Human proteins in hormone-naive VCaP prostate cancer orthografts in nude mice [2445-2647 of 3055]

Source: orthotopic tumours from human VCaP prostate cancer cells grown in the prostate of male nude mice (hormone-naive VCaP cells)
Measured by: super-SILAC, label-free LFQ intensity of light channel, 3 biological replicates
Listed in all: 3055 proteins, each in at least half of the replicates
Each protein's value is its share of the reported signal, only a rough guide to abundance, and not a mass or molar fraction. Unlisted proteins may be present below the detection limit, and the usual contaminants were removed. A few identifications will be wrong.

{"gene": "BPGM", "accession": "P07738", "description": "Bisphosphoglycerate mutase", "share (ppm)": 31, "seen in": "3/3"}
{"gene": "TFCP2", "accession": "Q12800", "description": "Alpha-globin transcription factor CP2", "share (ppm)": 31, "seen in": "2/3"}
{"gene": "DOHH", "accession": "Q9BU89", "description": "Deoxyhypusine hydroxylase", "share (ppm)": 31, "seen in": "3/3"}
{"gene": "ITM2B", "accession": "Q9Y287", "description": "Integral membrane protein 2B", "share (ppm)": 31, "seen in": "3/3"}
{"gene": "CORO2A", "accession": "Q92828", "description": "Coronin-2A", "share (ppm)": 31, "seen in": "3/3"}
{"gene": "ASCC2", "accession": "Q9H1I8", "description": "Activating signal cointegrator 1 complex subunit 2", "share (ppm)": 31, "seen in": "3/3"}
{"gene": "GALE", "accession": "Q14376", "description": "UDP-glucose 4-epimerase", "share (ppm)": 31, "seen in": "3/3"}
{"gene": "AIMP2", "accession": "Q13155", "description": "Aminoacyl tRNA synthase complex-interacting multifunctional protein 2", "share (ppm)": 31, "seen in": "2/3"}
{"gene": "SRCAP", "accession": "Q6ZRS2", "description": "Helicase SRCAP", "share (ppm)": 31, "seen in": "3/3"}
{"gene": "LLGL2", "accession": "Q6P1M3", "description": "LLGL scribble cell polarity complex component 2", "share (ppm)": 31, "seen in": "2/3"}
{"gene": "PIK3C2A", "accession": "O00443", "description": "Phosphatidylinositol 4-phosphate 3-kinase C2 domain-containing subunit alpha", "share (ppm)": 31, "seen in": "3/3"}
{"gene": "EXOC8", "accession": "Q8IYI6", "description": "Exocyst complex component 8", "share (ppm)": 31, "seen in": "3/3"}
{"gene": "RPP40", "accession": "O75818", "description": "Ribonuclease P protein subunit p40", "share (ppm)": 31, "seen in": "2/3"}
{"gene": "MAD1L1", "accession": "Q9Y6D9", "description": "Mitotic spindle assembly checkpoint protein MAD1", "share (ppm)": 31, "seen in": "3/3"}
{"gene": "TRAM1", "accession": "Q15629", "description": "Translocating chain-associated membrane protein 1", "share (ppm)": 31, "seen in": "2/3"}
{"gene": "ATE1", "accession": "O95260", "description": "Arginyl-tRNA--protein transferase 1", "share (ppm)": 31, "seen in": "3/3"}
{"gene": "BCKDHB", "accession": "P21953", "description": "2-oxoisovalerate dehydrogenase subunit beta, mitochondrial", "share (ppm)": 31, "seen in": "2/3"}
{"gene": "STRN4", "accession": "Q9NRL3", "description": "Striatin-4", "share (ppm)": 31, "seen in": "3/3"}
{"gene": "C1orf198", "accession": "Q9H425", "description": "Uncharacterized protein C1orf198", "share (ppm)": 30, "seen in": "2/3"}
{"gene": "PLS1", "accession": "Q14651", "description": "Plastin-1", "share (ppm)": 30, "seen in": "3/3"}
{"gene": "IGBP1", "accession": "P78318", "description": "Immunoglobulin-binding protein 1", "share (ppm)": 30, "seen in": "3/3"}
{"gene": "MBD2", "accession": "Q9UBB5", "description": "Methyl-CpG-binding domain protein 2", "share (ppm)": 30, "seen in": "2/3"}
{"gene": "GLRX5", "accession": "Q86SX6", "description": "Glutaredoxin-related protein 5, mitochondrial", "share (ppm)": 30, "seen in": "3/3"}
{"gene": "OGFOD1", "accession": "Q8N543", "description": "Prolyl 3-hydroxylase OGFOD1", "share (ppm)": 30, "seen in": "3/3"}
{"gene": "FAM234A", "accession": "Q9H0X4", "description": "Protein FAM234A", "share (ppm)": 30, "seen in": "3/3"}
{"gene": "ADD1", "accession": "P35611", "description": "Alpha-adducin", "share (ppm)": 30, "seen in": "3/3"}
{"gene": "ARHGEF12", "accession": "Q9NZN5", "description": "Rho guanine nucleotide exchange factor 12", "share (ppm)": 30, "seen in": "3/3"}
{"gene": "RABAC1", "accession": "Q9UI14", "description": "Prenylated Rab acceptor protein 1", "share (ppm)": 30, "seen in": "2/3"}
{"gene": "NEPRO", "accession": "Q6NW34", "description": "Nucleolus and neural progenitor protein", "share (ppm)": 30, "seen in": "3/3"}
{"gene": "POLG2", "accession": "Q9UHN1", "description": "DNA polymerase subunit gamma-2", "share (ppm)": 30, "seen in": "2/3"}
{"gene": "PNPLA8", "accession": "Q9NP80", "description": "Calcium-independent phospholipase A2-gamma", "share (ppm)": 30, "seen in": "3/3"}
{"gene": "B4DQZ7", "accession": "B4DQZ7", "description": "cDNA FLJ50838, highly similar to Apoptotic chromatin condensation inducer in thenucleus", "share (ppm)": 30, "seen in": "2/3"}
{"gene": "BDH2", "accession": "Q9BUT1", "description": "Dehydrogenase/reductase SDR family member 6", "share (ppm)": 30, "seen in": "2/3"}
{"gene": "NECAP2", "accession": "Q9NVZ3", "description": "Adaptin ear-binding coat-associated protein 2", "share (ppm)": 30, "seen in": "3/3"}
{"gene": "IRAK4", "accession": "Q9NWZ3", "description": "Interleukin-1 receptor-associated kinase 4", "share (ppm)": 30, "seen in": "3/3"}
{"gene": "TRAPPC8", "accession": "Q9Y2L5", "description": "Trafficking protein particle complex subunit 8", "share (ppm)": 30, "seen in": "2/3"}
{"gene": "FADD", "accession": "Q13158", "description": "FAS-associated death domain protein", "share (ppm)": 29, "seen in": "2/3"}
{"gene": "GIT1", "accession": "Q9Y2X7", "description": "ARF GTPase-activating protein GIT1", "share (ppm)": 29, "seen in": "3/3"}
{"gene": "VIPAS39", "accession": "Q9H9C1", "description": "Spermatogenesis-defective protein 39 homolog", "share (ppm)": 29, "seen in": "3/3"}
{"gene": "PLGRKT", "accession": "Q9HBL7", "description": "Plasminogen receptor (KT)", "share (ppm)": 29, "seen in": "3/3"}
{"gene": "FBXO4", "accession": "Q9UKT5", "description": "F-box only protein 4", "share (ppm)": 29, "seen in": "3/3"}
{"gene": "FLYWCH2", "accession": "Q96CP2", "description": "FLYWCH family member 2", "share (ppm)": 29, "seen in": "3/3"}
{"gene": "PALM", "accession": "O75781", "description": "Paralemmin-1", "share (ppm)": 29, "seen in": "2/3"}
{"gene": "RAD17", "accession": "O75943", "description": "Cell cycle checkpoint protein RAD17", "share (ppm)": 29, "seen in": "3/3"}
{"gene": "PNPLA4", "accession": "P41247", "description": "Patatin-like phospholipase domain-containing protein 4", "share (ppm)": 29, "seen in": "2/3"}
{"gene": "NF1", "accession": "P21359", "description": "Neurofibromin", "share (ppm)": 29, "seen in": "2/3"}
{"gene": "SPATS2", "accession": "Q86XZ4", "description": "Spermatogenesis-associated serine-rich protein 2", "share (ppm)": 29, "seen in": "3/3"}
{"gene": "WDR89", "accession": "Q96FK6", "description": "WD repeat-containing protein 89", "share (ppm)": 29, "seen in": "3/3"}
{"gene": "GRWD1", "accession": "Q9BQ67", "description": "Glutamate-rich WD repeat-containing protein 1", "share (ppm)": 29, "seen in": "2/3"}
{"gene": "UCK2", "accession": "Q9BZX2", "description": "Uridine-cytidine kinase 2", "share (ppm)": 29, "seen in": "3/3"}
{"gene": "ERCC6", "accession": "Q03468", "description": "DNA excision repair protein ERCC-6", "share (ppm)": 29, "seen in": "3/3"}
{"gene": "ATP8B1", "accession": "O43520", "description": "Phospholipid-transporting ATPase IC", "share (ppm)": 29, "seen in": "2/3"}
{"gene": "ZC3H18", "accession": "Q86VM9", "description": "Zinc finger CCCH domain-containing protein 18", "share (ppm)": 29, "seen in": "3/3"}
{"gene": "ODR4", "accession": "Q5SWX8", "description": "Protein odr-4 homolog", "share (ppm)": 29, "seen in": "3/3"}
{"gene": "NADSYN1", "accession": "Q6IA69", "description": "Glutamine-dependent NAD(+) synthetase", "share (ppm)": 28, "seen in": "2/3"}
{"gene": "GALNT2", "accession": "Q10471", "description": "Polypeptide N-acetylgalactosaminyltransferase 2", "share (ppm)": 28, "seen in": "2/3"}
{"gene": "CMC1", "accession": "Q7Z7K0", "description": "COX assembly mitochondrial protein homolog", "share (ppm)": 28, "seen in": "3/3"}
{"gene": "B3GLCT", "accession": "Q6Y288", "description": "Beta-1,3-glucosyltransferase", "share (ppm)": 28, "seen in": "3/3"}
{"gene": "NELFE", "accession": "P18615", "description": "Negative elongation factor E", "share (ppm)": 28, "seen in": "3/3"}
{"gene": "SLMAP", "accession": "Q14BN4", "description": "Sarcolemmal membrane-associated protein", "share (ppm)": 28, "seen in": "3/3"}
{"gene": "CEP43", "accession": "O95684", "description": "Centrosomal protein 43", "share (ppm)": 28, "seen in": "3/3"}
{"gene": "TAMM41", "accession": "Q96BW9", "description": "Phosphatidate cytidylyltransferase, mitochondrial", "share (ppm)": 28, "seen in": "3/3"}
{"gene": "SENP3", "accession": "Q9H4L4", "description": "Sentrin-specific protease 3", "share (ppm)": 28, "seen in": "2/3"}
{"gene": "IBA57", "accession": "Q5T440", "description": "Iron-sulfur cluster assembly factor IBA57, mitochondrial", "share (ppm)": 28, "seen in": "3/3"}
{"gene": "ZNF146", "accession": "Q15072", "description": "Zinc finger protein OZF", "share (ppm)": 28, "seen in": "2/3"}
{"gene": "ZNF614", "accession": "Q8N883", "description": "Zinc finger protein 614", "share (ppm)": 28, "seen in": "2/3"}
{"gene": "HECTD1", "accession": "Q9ULT8", "description": "E3 ubiquitin-protein ligase HECTD1", "share (ppm)": 28, "seen in": "3/3"}
{"gene": "SLC26A2", "accession": "P50443", "description": "Sulfate transporter", "share (ppm)": 28, "seen in": "2/3"}
{"gene": "TTC9C", "accession": "Q8N5M4", "description": "Tetratricopeptide repeat protein 9C", "share (ppm)": 28, "seen in": "2/3"}
{"gene": "USP30", "accession": "Q70CQ3", "description": "Ubiquitin carboxyl-terminal hydrolase 30", "share (ppm)": 28, "seen in": "3/3"}
{"gene": "TNPO2", "accession": "O14787", "description": "Transportin-2", "share (ppm)": 28, "seen in": "3/3"}
{"gene": "HNRNPDL", "accession": "O14979", "description": "Heterogeneous nuclear ribonucleoprotein D-like", "share (ppm)": 28, "seen in": "2/3"}
{"gene": "DMXL1", "accession": "Q9Y485", "description": "DmX-like protein 1", "share (ppm)": 28, "seen in": "2/3"}
{"gene": "PALS1", "accession": "Q8N3R9", "description": "Protein PALS1", "share (ppm)": 28, "seen in": "3/3"}
{"gene": "MPLKIP", "accession": "Q8TAP9", "description": "M-phase-specific PLK1-interacting protein", "share (ppm)": 27, "seen in": "2/3"}
{"gene": "COA7", "accession": "Q96BR5", "description": "Cytochrome c oxidase assembly factor 7", "share (ppm)": 27, "seen in": "3/3"}
{"gene": "GTF3C3", "accession": "Q9Y5Q9", "description": "General transcription factor 3C polypeptide 3", "share (ppm)": 27, "seen in": "2/3"}
{"gene": "CGREF1", "accession": "Q99674", "description": "Cell growth regulator with EF hand domain protein 1", "share (ppm)": 27, "seen in": "3/3"}
{"gene": "MTG1", "accession": "Q9BT17", "description": "Mitochondrial ribosome-associated GTPase 1", "share (ppm)": 27, "seen in": "3/3"}
{"gene": "PACSIN3", "accession": "Q9UKS6", "description": "Protein kinase C and casein kinase substrate in neurons protein 3", "share (ppm)": 27, "seen in": "3/3"}
{"gene": "PDCD2L", "accession": "Q9BRP1", "description": "Programmed cell death protein 2-like", "share (ppm)": 27, "seen in": "2/3"}
{"gene": "YIPF2", "accession": "Q9BWQ6", "description": "Protein YIPF2", "share (ppm)": 27, "seen in": "2/3"}
{"gene": "GPT2", "accession": "Q8TD30", "description": "Alanine aminotransferase 2", "share (ppm)": 27, "seen in": "3/3"}
{"gene": "POLDIP3", "accession": "Q9BY77", "description": "Polymerase delta-interacting protein 3", "share (ppm)": 27, "seen in": "3/3"}
{"gene": "ERMP1", "accession": "Q7Z2K6", "description": "Endoplasmic reticulum metallopeptidase 1", "share (ppm)": 27, "seen in": "3/3"}
{"gene": "EMC9", "accession": "Q9Y3B6", "description": "ER membrane protein complex subunit 9", "share (ppm)": 27, "seen in": "2/3"}
{"gene": "CIB1", "accession": "Q99828", "description": "Calcium and integrin-binding protein 1", "share (ppm)": 27, "seen in": "3/3"}
{"gene": "CPSF4", "accession": "O95639", "description": "Cleavage and polyadenylation specificity factor subunit 4", "share (ppm)": 27, "seen in": "3/3"}
{"gene": "FCGRT", "accession": "P55899", "description": "IgG receptor FcRn large subunit p51", "share (ppm)": 27, "seen in": "2/3"}
{"gene": "CRADD", "accession": "P78560", "description": "Death domain-containing protein CRADD", "share (ppm)": 27, "seen in": "3/3"}
{"gene": "CMTR1", "accession": "Q8N1G2", "description": "Cap-specific mRNA (nucleoside-2'-O-)-methyltransferase 1", "share (ppm)": 27, "seen in": "2/3"}
{"gene": "FUNDC2", "accession": "Q9BWH2", "description": "FUN14 domain-containing protein 2", "share (ppm)": 27, "seen in": "2/3"}
{"gene": "GCAT", "accession": "O75600", "description": "2-amino-3-ketobutyrate coenzyme A ligase, mitochondrial", "share (ppm)": 27, "seen in": "2/3"}
{"gene": "TERF2IP", "accession": "Q9NYB0", "description": "Telomeric repeat-binding factor 2-interacting protein 1", "share (ppm)": 27, "seen in": "3/3"}
{"gene": "DPYSL4", "accession": "O14531", "description": "Dihydropyrimidinase-related protein 4", "share (ppm)": 27, "seen in": "2/3"}
{"gene": "BAG6", "accession": "P46379", "description": "Large proline-rich protein BAG6", "share (ppm)": 27, "seen in": "3/3"}
{"gene": "NQO2", "accession": "P16083", "description": "Ribosyldihydronicotinamide dehydrogenase [quinone]", "share (ppm)": 27, "seen in": "2/3"}
{"gene": "PPFIBP2", "accession": "Q8ND30", "description": "Liprin-beta-2", "share (ppm)": 27, "seen in": "3/3"}
{"gene": "ARHGAP35", "accession": "Q9NRY4", "description": "Rho GTPase-activating protein 35", "share (ppm)": 27, "seen in": "3/3"}
{"gene": "FOXRED2", "accession": "Q8IWF2", "description": "FAD-dependent oxidoreductase domain-containing protein 2", "share (ppm)": 26, "seen in": "2/3"}
{"gene": "ZMYM3", "accession": "Q14202", "description": "Zinc finger MYM-type protein 3", "share (ppm)": 26, "seen in": "2/3"}
{"gene": "GPN3", "accession": "Q9UHW5", "description": "GPN-loop GTPase 3", "share (ppm)": 26, "seen in": "3/3"}
{"gene": "RCOR1", "accession": "Q9UKL0", "description": "REST corepressor 1", "share (ppm)": 26, "seen in": "3/3"}
{"gene": "WDR81", "accession": "Q562E7", "description": "WD repeat-containing protein 81", "share (ppm)": 26, "seen in": "2/3"}
{"gene": "ARK2N", "accession": "Q96B23", "description": "Protein ARK2N", "share (ppm)": 26, "seen in": "3/3"}
{"gene": "CSTF1", "accession": "Q05048", "description": "Cleavage stimulation factor subunit 1", "share (ppm)": 26, "seen in": "3/3"}
{"gene": "STUB1", "accession": "Q9UNE7", "description": "E3 ubiquitin-protein ligase CHIP", "share (ppm)": 26, "seen in": "3/3"}
{"gene": "MIDEAS", "accession": "Q6PJG2", "description": "Mitotic deacetylase-associated SANT domain protein", "share (ppm)": 26, "seen in": "3/3"}
{"gene": "NCEH1", "accession": "Q6PIU2", "description": "Neutral cholesterol ester hydrolase 1", "share (ppm)": 26, "seen in": "2/3"}
{"gene": "LAMTOR5", "accession": "O43504", "description": "Ragulator complex protein LAMTOR5", "share (ppm)": 26, "seen in": "3/3"}
{"gene": "NDUFAF3", "accession": "Q9BU61", "description": "NADH dehydrogenase [ubiquinone] 1 alpha subcomplex assembly factor 3", "share (ppm)": 26, "seen in": "3/3"}
{"gene": "BRD7", "accession": "Q9NPI1", "description": "Bromodomain-containing protein 7", "share (ppm)": 26, "seen in": "3/3"}
{"gene": "POLR1F", "accession": "Q3B726", "description": "DNA-directed RNA polymerase I subunit RPA43", "share (ppm)": 26, "seen in": "3/3"}
{"gene": "GRN", "accession": "P28799", "description": "Progranulin", "share (ppm)": 26, "seen in": "3/3"}
{"gene": "DHRS7B", "accession": "Q6IAN0", "description": "Dehydrogenase/reductase SDR family member 7B", "share (ppm)": 26, "seen in": "3/3"}
{"gene": "MB", "accession": "P02144", "description": "Myoglobin", "share (ppm)": 26, "seen in": "3/3"}
{"gene": "TIMMDC1", "accession": "Q9NPL8", "description": "Complex I assembly factor TIMMDC1, mitochondrial", "share (ppm)": 26, "seen in": "3/3"}
{"gene": "VWA2", "accession": "Q5GFL6", "description": "von Willebrand factor A domain-containing protein 2", "share (ppm)": 26, "seen in": "2/3"}
{"gene": "SDAD1", "accession": "Q9NVU7", "description": "Protein SDA1 homolog", "share (ppm)": 25, "seen in": "2/3"}
{"gene": "BSG", "accession": "P35613", "description": "Basigin", "share (ppm)": 25, "seen in": "2/3"}
{"gene": "NKX3-1", "accession": "Q99801", "description": "Homeobox protein Nkx-3.1", "share (ppm)": 25, "seen in": "2/3"}
{"gene": "DPYSL2", "accession": "Q16555", "description": "Dihydropyrimidinase-related protein 2", "share (ppm)": 25, "seen in": "3/3"}
{"gene": "NUDCD3", "accession": "Q8IVD9", "description": "NudC domain-containing protein 3", "share (ppm)": 25, "seen in": "3/3"}
{"gene": "IFT74", "accession": "Q96LB3", "description": "Intraflagellar transport protein 74 homolog", "share (ppm)": 25, "seen in": "3/3"}
{"gene": "TIMM13", "accession": "Q9Y5L4", "description": "Mitochondrial import inner membrane translocase subunit Tim13", "share (ppm)": 25, "seen in": "2/3"}
{"gene": "TRMT61B", "accession": "Q9BVS5", "description": "tRNA (adenine(58)-N(1))-methyltransferase, mitochondrial", "share (ppm)": 25, "seen in": "3/3"}
{"gene": "ENTPD2", "accession": "Q9Y5L3", "description": "Ectonucleoside triphosphate diphosphohydrolase 2", "share (ppm)": 25, "seen in": "2/3"}
{"gene": "VPS52", "accession": "Q8N1B4", "description": "Vacuolar protein sorting-associated protein 52 homolog", "share (ppm)": 25, "seen in": "2/3"}
{"gene": "POGLUT3", "accession": "Q7Z4H8", "description": "Protein O-glucosyltransferase 3", "share (ppm)": 25, "seen in": "2/3"}
{"gene": "PRKACB", "accession": "P22694", "description": "cAMP-dependent protein kinase catalytic subunit beta", "share (ppm)": 25, "seen in": "3/3"}
{"gene": "ROCK2", "accession": "O75116", "description": "Rho-associated protein kinase 2", "share (ppm)": 25, "seen in": "3/3"}
{"gene": "RNF20", "accession": "Q5VTR2", "description": "E3 ubiquitin-protein ligase BRE1A", "share (ppm)": 25, "seen in": "3/3"}
{"gene": "DCP1B", "accession": "Q8IZD4", "description": "mRNA-decapping enzyme 1B", "share (ppm)": 25, "seen in": "2/3"}
{"gene": "CDK13", "accession": "Q14004", "description": "Cyclin-dependent kinase 13", "share (ppm)": 25, "seen in": "2/3"}
{"gene": "ROCK1", "accession": "Q13464", "description": "Rho-associated protein kinase 1", "share (ppm)": 25, "seen in": "3/3"}
{"gene": "MED23", "accession": "Q9ULK4", "description": "Mediator of RNA polymerase II transcription subunit 23", "share (ppm)": 25, "seen in": "2/3"}
{"gene": "NTMT1", "accession": "Q9BV86", "description": "N-terminal Xaa-Pro-Lys N-methyltransferase 1", "share (ppm)": 25, "seen in": "3/3"}
{"gene": "UNG", "accession": "P13051", "description": "Uracil-DNA glycosylase", "share (ppm)": 25, "seen in": "2/3"}
{"gene": "BLOC1S4", "accession": "Q9NUP1", "description": "Biogenesis of lysosome-related organelles complex 1 subunit 4", "share (ppm)": 25, "seen in": "3/3"}
{"gene": "PCNT", "accession": "O95613", "description": "Pericentrin", "share (ppm)": 25, "seen in": "3/3"}
{"gene": "HIRIP3", "accession": "Q9BW71", "description": "HIRA-interacting protein 3", "share (ppm)": 24, "seen in": "2/3"}
{"gene": "ZNHIT3", "accession": "Q15649", "description": "Zinc finger HIT domain-containing protein 3", "share (ppm)": 24, "seen in": "2/3"}
{"gene": "USP36", "accession": "Q9P275", "description": "Ubiquitin carboxyl-terminal hydrolase 36", "share (ppm)": 24, "seen in": "2/3"}
{"gene": "PATJ", "accession": "Q8NI35", "description": "InaD-like protein", "share (ppm)": 24, "seen in": "3/3"}
{"gene": "PHF8", "accession": "Q9UPP1", "description": "Histone lysine demethylase PHF8", "share (ppm)": 24, "seen in": "3/3"}
{"gene": "KNOP1", "accession": "Q1ED39", "description": "Lysine-rich nucleolar protein 1", "share (ppm)": 24, "seen in": "3/3"}
{"gene": "FXR2", "accession": "P51116", "description": "RNA-binding protein FXR2", "share (ppm)": 24, "seen in": "2/3"}
{"gene": "TOR2A", "accession": "Q5JU69", "description": "Torsin-2A", "share (ppm)": 24, "seen in": "3/3"}
{"gene": "MAVS", "accession": "Q7Z434", "description": "Mitochondrial antiviral-signaling protein", "share (ppm)": 24, "seen in": "3/3"}
{"gene": "MTX3", "accession": "Q5HYI7", "description": "Metaxin-3", "share (ppm)": 24, "seen in": "2/3"}
{"gene": "REPS1", "accession": "Q96D71", "description": "RalBP1-associated Eps domain-containing protein 1", "share (ppm)": 24, "seen in": "3/3"}
{"gene": "BIN1", "accession": "O00499", "description": "Myc box-dependent-interacting protein 1", "share (ppm)": 24, "seen in": "3/3"}
{"gene": "NACC1", "accession": "Q96RE7", "description": "Nucleus accumbens-associated protein 1", "share (ppm)": 24, "seen in": "2/3"}
{"gene": "ABAT", "accession": "P80404", "description": "4-aminobutyrate aminotransferase, mitochondrial", "share (ppm)": 24, "seen in": "3/3"}
{"gene": "MRPS24", "accession": "Q96EL2", "description": "Small ribosomal subunit protein uS3m", "share (ppm)": 24, "seen in": "2/3"}
{"gene": "NOM1", "accession": "Q5C9Z4", "description": "Nucleolar MIF4G domain-containing protein 1", "share (ppm)": 24, "seen in": "3/3"}
{"gene": "THEM4", "accession": "Q5T1C6", "description": "Acyl-coenzyme A thioesterase THEM4", "share (ppm)": 24, "seen in": "3/3"}
{"gene": "IFT25", "accession": "Q9Y547", "description": "Intraflagellar transport protein 25 homolog", "share (ppm)": 24, "seen in": "2/3"}
{"gene": "ZFYVE16", "accession": "Q7Z3T8", "description": "Zinc finger FYVE domain-containing protein 16", "share (ppm)": 24, "seen in": "3/3"}
{"gene": "COG3", "accession": "Q96JB2", "description": "Conserved oligomeric Golgi complex subunit 3", "share (ppm)": 24, "seen in": "3/3"}
{"gene": "MRPL41", "accession": "Q8IXM3", "description": "Large ribosomal subunit protein mL41", "share (ppm)": 24, "seen in": "2/3"}
{"gene": "FASTKD2", "accession": "Q9NYY8", "description": "FAST kinase domain-containing protein 2, mitochondrial", "share (ppm)": 24, "seen in": "3/3"}
{"gene": "TRAPPC6B", "accession": "Q86SZ2", "description": "Trafficking protein particle complex subunit 6B", "share (ppm)": 24, "seen in": "3/3"}
{"gene": "CHCHD6", "accession": "Q9BRQ6", "description": "MICOS complex subunit MIC25", "share (ppm)": 24, "seen in": "3/3"}
{"gene": "PPIL2", "accession": "Q13356", "description": "RING-type E3 ubiquitin-protein ligase PPIL2", "share (ppm)": 24, "seen in": "2/3"}
{"gene": "ZKSCAN1", "accession": "P17029", "description": "Zinc finger protein with KRAB and SCAN domains 1", "share (ppm)": 24, "seen in": "2/3"}
{"gene": "RFX1", "accession": "P22670", "description": "MHC class II regulatory factor RFX1", "share (ppm)": 24, "seen in": "3/3"}
{"gene": "TMEM201", "accession": "Q5SNT2", "description": "Transmembrane protein 201", "share (ppm)": 24, "seen in": "2/3"}
{"gene": "MTCH2", "accession": "Q9Y6C9", "description": "Mitochondrial carrier homolog 2", "share (ppm)": 23, "seen in": "2/3"}
{"gene": "CUSTOS", "accession": "Q96C57", "description": "Protein CUSTOS", "share (ppm)": 23, "seen in": "3/3"}
{"gene": "POLR3C", "accession": "Q9BUI4", "description": "DNA-directed RNA polymerase III subunit RPC3", "share (ppm)": 23, "seen in": "3/3"}
{"gene": "VPS26C", "accession": "O14972", "description": "Vacuolar protein sorting-associated protein 26C", "share (ppm)": 23, "seen in": "2/3"}
{"gene": "GATD1", "accession": "Q8NB37", "description": "Glutamine amidotransferase-like class 1 domain-containing protein 1", "share (ppm)": 23, "seen in": "3/3"}
{"gene": "METTL3", "accession": "Q86U44", "description": "N(6)-adenosine-methyltransferase catalytic subunit METTL3", "share (ppm)": 23, "seen in": "3/3"}
{"gene": "EXOG", "accession": "Q9Y2C4", "description": "Nuclease EXOG, mitochondrial", "share (ppm)": 23, "seen in": "3/3"}
{"gene": "GTF2E2", "accession": "P29084", "description": "Transcription initiation factor IIE subunit beta", "share (ppm)": 23, "seen in": "3/3"}
{"gene": "TONSL", "accession": "Q96HA7", "description": "Tonsoku-like protein", "share (ppm)": 23, "seen in": "2/3"}
{"gene": "THTPA", "accession": "Q9BU02", "description": "Thiamine-triphosphatase", "share (ppm)": 23, "seen in": "3/3"}
{"gene": "PTCD1", "accession": "O75127", "description": "Pentatricopeptide repeat-containing protein 1, mitochondrial", "share (ppm)": 23, "seen in": "3/3"}
{"gene": "FAM114A1", "accession": "Q8IWE2", "description": "Protein NOXP20", "share (ppm)": 23, "seen in": "3/3"}
{"gene": "CHEK2", "accession": "O96017", "description": "Serine/threonine-protein kinase Chk2", "share (ppm)": 23, "seen in": "3/3"}
{"gene": "DIP2A", "accession": "Q14689", "description": "Disco-interacting protein 2 homolog A", "share (ppm)": 23, "seen in": "2/3"}
{"gene": "TCOF1", "accession": "Q13428", "description": "Treacle protein", "share (ppm)": 23, "seen in": "2/3"}
{"gene": "ZDHHC13", "accession": "Q8IUH4", "description": "Palmitoyltransferase ZDHHC13", "share (ppm)": 23, "seen in": "2/3"}
{"gene": "BAIAP2L1", "accession": "Q9UHR4", "description": "BAR/IMD domain-containing adapter protein 2-like 1", "share (ppm)": 23, "seen in": "2/3"}
{"gene": "PHKG2", "accession": "P15735", "description": "Phosphorylase b kinase gamma catalytic chain, liver/testis isoform", "share (ppm)": 23, "seen in": "3/3"}
{"gene": "NEK1", "accession": "Q96PY6", "description": "Serine/threonine-protein kinase Nek1", "share (ppm)": 23, "seen in": "3/3"}
{"gene": "DHRS2", "accession": "Q13268", "description": "Dehydrogenase/reductase SDR family member 2, mitochondrial", "share (ppm)": 23, "seen in": "3/3"}
{"gene": "ADSS1", "accession": "Q8N142", "description": "Adenylosuccinate synthetase isozyme 1", "share (ppm)": 23, "seen in": "3/3"}
{"gene": "PACSIN1", "accession": "Q9BY11", "description": "Protein kinase C and casein kinase substrate in neurons protein 1", "share (ppm)": 23, "seen in": "3/3"}
{"gene": "CHAF1A", "accession": "Q13111", "description": "Chromatin assembly factor 1 subunit A", "share (ppm)": 23, "seen in": "3/3"}
{"gene": "NT5C", "accession": "Q8TCD5", "description": "5'(3')-deoxyribonucleotidase, cytosolic type", "share (ppm)": 23, "seen in": "2/3"}
{"gene": "MZT2B/MZT2A", "accession": "Q6NZ67", "description": "Mitotic-spindle organizing protein 2B", "share (ppm)": 23, "seen in": "3/3"}
{"gene": "NCOA6", "accession": "Q14686", "description": "Nuclear receptor coactivator 6", "share (ppm)": 23, "seen in": "2/3"}
{"gene": "ME1", "accession": "P48163", "description": "NADP-dependent malic enzyme", "share (ppm)": 22, "seen in": "3/3"}
{"gene": "CARD19", "accession": "Q96LW7", "description": "Caspase recruitment domain-containing protein 19", "share (ppm)": 22, "seen in": "3/3"}
{"gene": "GOPC", "accession": "Q9HD26", "description": "Golgi-associated PDZ and coiled-coil motif-containing protein", "share (ppm)": 22, "seen in": "3/3"}
{"gene": "SHROOM2", "accession": "Q13796", "description": "Protein Shroom2", "share (ppm)": 22, "seen in": "2/3"}
{"gene": "EXOC3", "accession": "O60645", "description": "Exocyst complex component 3", "share (ppm)": 22, "seen in": "2/3"}
{"gene": "CENPB", "accession": "P07199", "description": "Major centromere autoantigen B", "share (ppm)": 22, "seen in": "3/3"}
{"gene": "ARL2BP", "accession": "Q9Y2Y0", "description": "ADP-ribosylation factor-like protein 2-binding protein", "share (ppm)": 22, "seen in": "2/3"}
{"gene": "MORC2", "accession": "Q9Y6X9", "description": "ATPase MORC2", "share (ppm)": 22, "seen in": "2/3"}
{"gene": "MBD1", "accession": "Q9UIS9", "description": "Methyl-CpG-binding domain protein 1", "share (ppm)": 22, "seen in": "3/3"}